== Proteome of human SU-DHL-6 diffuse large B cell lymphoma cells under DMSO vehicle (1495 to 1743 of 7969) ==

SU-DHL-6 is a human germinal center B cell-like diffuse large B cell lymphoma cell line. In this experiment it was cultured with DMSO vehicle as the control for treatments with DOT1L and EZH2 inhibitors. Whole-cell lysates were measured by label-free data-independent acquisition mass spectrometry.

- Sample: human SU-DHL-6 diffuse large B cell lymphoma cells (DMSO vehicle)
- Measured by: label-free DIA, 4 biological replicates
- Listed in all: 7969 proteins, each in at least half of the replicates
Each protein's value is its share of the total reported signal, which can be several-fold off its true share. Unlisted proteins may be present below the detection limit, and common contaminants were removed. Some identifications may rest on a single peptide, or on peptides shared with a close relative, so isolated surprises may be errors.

- TST Thiosulfate sulfurtransferase [82 ppm]
- FN3KRP Ketosamine-3-kinase [82 ppm]
- GTSE1 G2 and S phase-expressed protein 1 [82 ppm]
- ADD2 Beta-adducin [82 ppm]
- TAX1BP1 Tax1-binding protein 1 [82 ppm]
- SUPT5H Transcription elongation factor SPT5 [82 ppm]
- MAZ Myc-associated zinc finger protein [82 ppm]
- CDK2 Cyclin-dependent kinase 2 [82 ppm]
- DNAJC7 DnaJ homolog subfamily C member 7 [82 ppm]
- RCN2 Reticulocalbin-2 [81 ppm]
- THYN1 Thymocyte nuclear protein 1 [81 ppm]
- SDF2L1 Stromal cell-derived factor 2-like protein 1 [81 ppm]
- POLR1E DNA-directed RNA polymerase I subunit RPA49 [81 ppm]
- PBK Lymphokine-activated killer T-cell-originated protein kinase [81 ppm]
- KIF2A Kinesin-like protein KIF2A [81 ppm]
- ODF2 Outer dense fiber protein 2 [81 ppm]
- ATP5PD ATP synthase peripheral stalk subunit d, mitochondrial [81 ppm]
- COPS6 COP9 signalosome complex subunit 6 [81 ppm]
- IMPA1 Inositol monophosphatase 1 [81 ppm]
- EXOSC4 Exosome complex component RRP41 [81 ppm]
- ATAD2B ATPase family AAA domain-containing protein 2B [81 ppm]
- SCAMP2 Secretory carrier-associated membrane protein 2 [81 ppm]
- UBA7 Ubiquitin-like modifier-activating enzyme 7 [80 ppm]
- COX15 Heme A synthase COX15 [80 ppm]
- DHX30 ATP-dependent RNA helicase DHX30 [80 ppm]
- OXSR1 Serine/threonine-protein kinase OSR1 [80 ppm]
- NME2P1 Putative nucleoside diphosphate kinase [80 ppm]
- NDUFS1 NADH-ubiquinone oxidoreductase 75 kDa subunit, mitochondrial [80 ppm]
- AKAP8 A-kinase anchor protein 8 [80 ppm]
- CHERP Calcium homeostasis endoplasmic reticulum protein [80 ppm]
- LEO1 RNA polymerase-associated protein LEO1 [80 ppm]
- NIT2 Omega-amidase NIT2 [80 ppm]
- LAMTOR4 Ragulator complex protein LAMTOR4 [79 ppm]
- MAPKAPK3 MAP kinase-activated protein kinase 3 [79 ppm]
- MRPS34 Small ribosomal subunit protein mS34 [79 ppm]
- S100A4 Protein S100-A4 [79 ppm]
- TMEM33 Transmembrane protein 33 [79 ppm]
- TUBGCP4 Gamma-tubulin complex component 4 [79 ppm]
- CLSPN Claspin [79 ppm]
- PCLAF PCNA-associated factor [79 ppm]
- FAM114A2 Protein FAM114A2 [79 ppm]
- CWC15 Spliceosome-associated protein CWC15 homolog [79 ppm]
- CAB39 Calcium-binding protein 39 [79 ppm]
- PLCG1 1-phosphatidylinositol 4,5-bisphosphate phosphodiesterase gamma-1 [79 ppm]
- ATP2B1/ATP2B4/ATP2B2/… Plasma membrane calcium-transporting ATPase 1 [79 ppm]
- EEF1E1 Eukaryotic translation elongation factor 1 epsilon-1 [79 ppm]
- MAP2K1 Dual specificity mitogen-activated protein kinase kinase 1 [79 ppm]
- PPP2R2A Serine/threonine-protein phosphatase 2A 55 kDa regulatory subunit B alpha isoform [79 ppm]
- WDR36 WD repeat-containing protein 36 [79 ppm]
- MAP2K4 Dual specificity mitogen-activated protein kinase kinase 4 [78 ppm]
- H1-10 Histone H1.10 [78 ppm]
- DLGAP5 Disks large-associated protein 5 [78 ppm]
- CSNK1A1 Casein kinase I isoform alpha [78 ppm]
- SCAMP3 Secretory carrier-associated membrane protein 3 [78 ppm]
- WDR5 WD repeat-containing protein 5 [78 ppm]
- MRPL44 Large ribosomal subunit protein mL44 [78 ppm]
- SMU1 WD40 repeat-containing protein SMU1 [78 ppm]
- ACOT13 Acyl-coenzyme A thioesterase 13 [78 ppm]
- PRDX5 Peroxiredoxin-5, mitochondrial [78 ppm]
- NUP205 Nuclear pore complex protein Nup205 [78 ppm]
- PTPN11 Tyrosine-protein phosphatase non-receptor type 11 [78 ppm]
- ZC3H13 Zinc finger CCCH domain-containing protein 13 [78 ppm]
- GSTK1 Glutathione S-transferase kappa 1 [78 ppm]
- FIGNL1/VPS4B/VPS4A Fidgetin-like protein 1 [77 ppm]
- BUD13 BUD13 homolog [77 ppm]
- IK Protein Red [77 ppm]
- PTPN7 Tyrosine-protein phosphatase non-receptor type 7 [77 ppm]
- ARHGAP17 Rho GTPase-activating protein 17 [77 ppm]
- TERF2IP Telomeric repeat-binding factor 2-interacting protein 1 [77 ppm]
- MORF4L1 Mortality factor 4-like protein 1 [77 ppm]
- VAT1 Synaptic vesicle membrane protein VAT-1 homolog [77 ppm]
- TUBB2A Tubulin beta-2A chain [77 ppm]
- DIS3 Exosome complex exonuclease RRP44 [77 ppm]
- TPP1 Tripeptidyl-peptidase 1 [77 ppm]
- EXOSC6 Exosome complex component MTR3 [77 ppm]
- CD63 CD63 antigen [76 ppm]
- SEC31A Protein transport protein Sec31A [76 ppm]
- NOP10 H/ACA ribonucleoprotein complex subunit 3 [76 ppm]
- SUGT1 Protein SGT1 homolog [76 ppm]
- ATP1A3 Sodium/potassium-transporting ATPase subunit alpha-3 [76 ppm]
- SUPT4H1 Transcription elongation factor SPT4 [76 ppm]
- SUGP2 SURP and G-patch domain-containing protein 2 [76 ppm]
- HUWE1 E3 ubiquitin-protein ligase HUWE1 [76 ppm]
- BCCIP BRCA2 and CDKN1A-interacting protein [76 ppm]
- RBM22 Pre-mRNA-splicing factor RBM22 [76 ppm]
- PPIH Peptidyl-prolyl cis-trans isomerase H [76 ppm]
- GTF2B Transcription initiation factor IIB [76 ppm]
- ARHGEF18 Rho guanine nucleotide exchange factor 18 [76 ppm]
- MCCC2 Methylcrotonoyl-CoA carboxylase beta chain, mitochondrial [76 ppm]
- UBE2Z Ubiquitin-conjugating enzyme E2 Z [75 ppm]
- UQCRB Cytochrome b-c1 complex subunit 7 [75 ppm]
- CCAR1 Cell division cycle and apoptosis regulator protein 1 [75 ppm]
- PLP2 Proteolipid protein 2 [75 ppm]
- HEATR3 HEAT repeat-containing protein 3 [75 ppm]
- POLRMT DNA-directed RNA polymerase, mitochondrial [75 ppm]
- ZRANB2 Zinc finger Ran-binding domain-containing protein 2 [75 ppm]
- FKBP11 Peptidyl-prolyl cis-trans isomerase FKBP11 [75 ppm]
- OXA1L Mitochondrial inner membrane protein OXA1L [75 ppm]
- CEP170 Centrosomal protein of 170 kDa [75 ppm]
- YTHDF1/YTHDF3 YTH domain-containing family protein 1 [74 ppm]
- CPNE3 Copine-3 [74 ppm]
- WBP2 WW domain-binding protein 2 [74 ppm]
- MCTS1/MCTS2 Malignant T-cell-amplified sequence 1 [74 ppm]
- TPD52 Tumor protein D52 [74 ppm]
- AURKB Aurora kinase B [74 ppm]
- PMPCB Mitochondrial-processing peptidase subunit beta [74 ppm]
- CASP3 Caspase-3 [74 ppm]
- BAG6 Large proline-rich protein BAG6 [74 ppm]
- RBM26 RNA-binding protein 26 [74 ppm]
- LNPEP Leucyl-cystinyl aminopeptidase [74 ppm]
- ITGA4 Integrin alpha-4 [74 ppm]
- ERH Enhancer of rudimentary homolog [74 ppm]
- UBQLN4/UBQLN1 Ubiquilin-4 [74 ppm]
- LSM2 U6 snRNA-associated Sm-like protein LSm2 [74 ppm]
- TACO1 Translational activator of cytochrome c oxidase 1 [74 ppm]
- IPO7 Importin-7 [74 ppm]
- SNRPC U1 small nuclear ribonucleoprotein C [74 ppm]
- RPL7L1 Ribosomal protein uL30-like [74 ppm]
- EPB41 Protein 4.1 [74 ppm]
- BUD31 Protein BUD31 homolog [74 ppm]
- TFAM Transcription factor A, mitochondrial [73 ppm]
- POLR2B DNA-directed RNA polymerase II subunit RPB2 [73 ppm]
- TRPM2 Transient receptor potential cation channel subfamily M member 2 [73 ppm]
- NDUFA13 NADH dehydrogenase [ubiquinone] 1 alpha subcomplex subunit 13 [73 ppm]
- ANXA11 Annexin A11 [73 ppm]
- EIF3M Eukaryotic translation initiation factor 3 subunit M [73 ppm]
- CTSD Cathepsin D [73 ppm]
- RPAP3 RNA polymerase II-associated protein 3 [73 ppm]
- MOV10 Helicase MOV-10 [73 ppm]
- FUBP3 Far upstream element-binding protein 3 [73 ppm]
- RRP1 Ribosomal RNA processing protein 1 homolog A [73 ppm]
- ZWINT Outer kinetochore KNL1 complex subunit ZWINT [73 ppm]
- FLII Protein flightless-1 homolog [72 ppm]
- DNM1 Dynamin-1 [72 ppm]
- PUM2/PUM1 Pumilio homolog 2 [72 ppm]
- HDHD5 Haloacid dehalogenase-like hydrolase domain-containing 5 [72 ppm]
- CCNB1 G2/mitotic-specific cyclin-B1 [72 ppm]
- ELMO1 Engulfment and cell motility protein 1 [72 ppm]
- AP2B1 AP-2 complex subunit beta [72 ppm]
- SRP19 Signal recognition particle 19 kDa protein [72 ppm]
- ATL2 Atlastin-2 [72 ppm]
- MBD3 Methyl-CpG-binding domain protein 3 [72 ppm]
- KLC1 Kinesin light chain 1 [72 ppm]
- TXLNA Alpha-taxilin [72 ppm]
- MLEC Malectin [72 ppm]
- DUS3L tRNA-dihydrouridine(47) synthase [NAD(P)(+)]-like [72 ppm]
- ITPA Inosine triphosphate pyrophosphatase [72 ppm]
- TXNDC12 Thioredoxin domain-containing protein 12 [72 ppm]
- ARGLU1 Arginine and glutamate-rich protein 1 [72 ppm]
- RNF40 E3 ubiquitin-protein ligase BRE1B [72 ppm]
- PSMD10 26S proteasome non-ATPase regulatory subunit 10 [72 ppm]
- NCOA5 Nuclear receptor coactivator 5 [72 ppm]
- GGCT Gamma-glutamylcyclotransferase [72 ppm]
- LEF1/TCF7L2/TCF7 Lymphoid enhancer-binding factor 1 [71 ppm]
- CIRBP Cold-inducible RNA-binding protein [71 ppm]
- MFAP1 Microfibrillar-associated protein 1 [71 ppm]
- PICALM Phosphatidylinositol-binding clathrin assembly protein [71 ppm]
- GFM2 Ribosome-releasing factor 2, mitochondrial [71 ppm]
- NDUFB11 NADH dehydrogenase [ubiquinone] 1 beta subcomplex subunit 11, mitochondrial [71 ppm]
- NAPA/NAPB Alpha-soluble NSF attachment protein [71 ppm]
- PRRC1 Protein PRRC1 [70 ppm]
- ARHGAP45 Rho GTPase-activating protein 45 [70 ppm]
- DDX51 ATP-dependent RNA helicase DDX51 [70 ppm]
- DGKA Diacylglycerol kinase alpha [70 ppm]
- DIP2B Disco-interacting protein 2 homolog B [70 ppm]
- BAZ1B Tyrosine-protein kinase BAZ1B [70 ppm]
- MRPS9 Small ribosomal subunit protein uS9m [70 ppm]
- FASTKD2 FAST kinase domain-containing protein 2, mitochondrial [70 ppm]
- ZNF638 Zinc finger protein 638 [70 ppm]
- DDX47 Probable ATP-dependent RNA helicase DDX47 [70 ppm]
- NDUFB10 NADH dehydrogenase [ubiquinone] 1 beta subcomplex subunit 10 [70 ppm]
- ERO1A/ERO1B ERO1-like protein alpha [70 ppm]
- PDS5A Sister chromatid cohesion protein PDS5 homolog A [70 ppm]
- RFC1 Replication factor C subunit 1 [70 ppm]
- ATP5MK ATP synthase F(0) complex subunit k, mitochondrial [70 ppm]
- PPP6R3 Serine/threonine-protein phosphatase 6 regulatory subunit 3 [70 ppm]
- CDKN2AIP CDKN2A-interacting protein [70 ppm]
- UBASH3B Ubiquitin-associated and SH3 domain-containing protein B [70 ppm]
- LSM3 U6 snRNA-associated Sm-like protein LSm3 [70 ppm]
- RAP2C/RAP2A/RAP2B Ras-related protein Rap-2c [69 ppm]
- DRG1 Developmentally-regulated GTP-binding protein 1 [69 ppm]
- SRPRB Signal recognition particle receptor subunit beta [69 ppm]
- NUP155 Nuclear pore complex protein Nup155 [69 ppm]
- BCL7B/BCL7A B-cell CLL/lymphoma 7 protein family member B [69 ppm]
- ALDH16A1 Aldehyde dehydrogenase family 16 member A1 [69 ppm]
- NIPSNAP1 Protein NipSnap homolog 1 [69 ppm]
- HSPBP1 Hsp70-binding protein 1 [69 ppm]
- THG1L Probable tRNA(His) guanylyltransferase [69 ppm]
- SERINC5 Serine incorporator 5 [69 ppm]
- IL7R Interleukin-7 receptor subunit alpha [69 ppm]
- NCBP2/NCBP2L Nuclear cap-binding protein subunit 2 [69 ppm]
- PMPCA Mitochondrial-processing peptidase subunit alpha [69 ppm]
- DAGLB Diacylglycerol lipase-beta [68 ppm]
- TWF2/TWF1 Twinfilin-2 [68 ppm]
- SLC38A2 Sodium-coupled neutral amino acid symporter 2 [68 ppm]
- KRAS/NRAS/HRAS GTPase KRas [68 ppm]
- HSPA14 Heat shock 70 kDa protein 14 [68 ppm]
- GFUS GDP-L-fucose synthase [68 ppm]
- TRIM22 E3 ubiquitin-protein ligase TRIM22 [68 ppm]
- BLNK B-cell linker protein [68 ppm]
- SRI Sorcin [68 ppm]
- UCHL3 Ubiquitin carboxyl-terminal hydrolase isozyme L3 [68 ppm]
- DHX16 Pre-mRNA-splicing factor ATP-dependent RNA helicase DHX16 [68 ppm]
- CLNS1A Methylosome subunit pICln [68 ppm]
- RNASEH2A Ribonuclease H2 subunit A [68 ppm]
- ALKBH5 RNA demethylase ALKBH5 [68 ppm]
- YLPM1 YLP motif-containing protein 1 [68 ppm]
- STK10 Serine/threonine-protein kinase 10 [68 ppm]
- TBL3 Transducin beta-like protein 3 [68 ppm]
- HEATR1 HEAT repeat-containing protein 1 [68 ppm]
- ZAP70 Tyrosine-protein kinase ZAP-70 [68 ppm]
- MAGT1 Dolichyl-diphosphooligosaccharide--protein glycosyltransferase subunit MAGT1 [68 ppm]
- SPCS2 Signal peptidase complex subunit 2 [68 ppm]
- PLAA Phospholipase A-2-activating protein [68 ppm]
- QRICH1 Transcriptional regulator QRICH1 [68 ppm]
- PDGFRA Platelet-derived growth factor receptor alpha [67 ppm]
- BDH2 Dehydrogenase/reductase SDR family member 6 [67 ppm]
- SMARCC1 SWI/SNF complex subunit SMARCC1 [67 ppm]
- FKBP2 Peptidyl-prolyl cis-trans isomerase FKBP2 [67 ppm]
- FRG1 Protein FRG1 [67 ppm]
- ATOX1 Copper transport protein ATOX1 [67 ppm]
- UBE2T Ubiquitin-conjugating enzyme E2 T [67 ppm]
- DIP2C/DIP2A Disco-interacting protein 2 homolog C [67 ppm]
- FDFT1 Squalene synthase [67 ppm]
- SMNDC1 Survival of motor neuron-related-splicing factor 30 [67 ppm]
- USO1 General vesicular transport factor p115 [67 ppm]
- RRBP1 Ribosome-binding protein 1 [67 ppm]
- ARHGEF6/ARHGEF7 Rho guanine nucleotide exchange factor 6 [67 ppm]
- ABCF1 ATP-binding cassette sub-family F member 1 [67 ppm]
- STXBP2 Syntaxin-binding protein 2 [67 ppm]
- RFK Riboflavin kinase [67 ppm]
- OPA1 Dynamin-like GTPase OPA1, mitochondrial [67 ppm]
- MRPS35 Small ribosomal subunit protein mS35 [67 ppm]
- PTPN1 Tyrosine-protein phosphatase non-receptor type 1 [67 ppm]
- RAVER1 Ribonucleoprotein PTB-binding 1 [67 ppm]
- NEK9 Serine/threonine-protein kinase Nek9 [67 ppm]
- HACD2 Very-long-chain (3R)-3-hydroxyacyl-CoA dehydratase 2 [67 ppm]
- AFG3L2 Mitochondrial inner membrane m-AAA protease component AFG3L2 [67 ppm]
- RFC5 Replication factor C subunit 5 [67 ppm]
- ADD1 Alpha-adducin [66 ppm]
- BOP1 Ribosome biogenesis protein BOP1 [66 ppm]
- GMPR2 GMP reductase 2 [66 ppm]
- ARPC1A Actin-related protein 2/3 complex subunit 1A [66 ppm]
- CUL2 Cullin-2 [66 ppm]
- SCAF1/PHRF1 Splicing factor, arginine/serine-rich 19 [66 ppm]
- NT5C2 Cytosolic purine 5'-nucleotidase [66 ppm]
- RRP9 U3 small nucleolar RNA-interacting protein 2 [66 ppm]
- PMM2 Phosphomannomutase 2 [66 ppm]
- ACSL3 Fatty acid CoA ligase Acsl3 [66 ppm]